LOC107050955 (SH3 domain-containing protein), Gallus gallus

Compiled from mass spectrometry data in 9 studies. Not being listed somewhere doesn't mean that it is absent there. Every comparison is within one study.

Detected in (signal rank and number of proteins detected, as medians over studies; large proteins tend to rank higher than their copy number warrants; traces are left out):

  embryonic fibroblasts  no. 27 of 2300 (1 study)
  breast muscle  no. 170 of 840 (2 studies, 90 to 260)
  bursa of Fabricius (Gallus gallus with Reticuloendotheliosis virus)  no. 670 of 5600 (1 study)
  liver  no. 820 of 5300 (1 study)
  brain  no. 1400 of 6300 (1 study)
  chondrogenic micromass culture  no. 2700 of 5900 (1 study)
  midbrain  no. 3900 of 5800 (1 study)

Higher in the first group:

  day 15 vs day 1 of chondrogenic culture, in chondrogenic micromass cultures from chicken embryonic limb bud chondroprogenitor cells: 3.1-fold (n=3)

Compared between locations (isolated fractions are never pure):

  migrasomes (collagen) vs cell body, in Gallus gallus embryo cells: 2.4-fold lower (n=3)
  migrasomes (trypsin) vs cell body, in Gallus gallus embryo cells: 2.3-fold lower (n=2)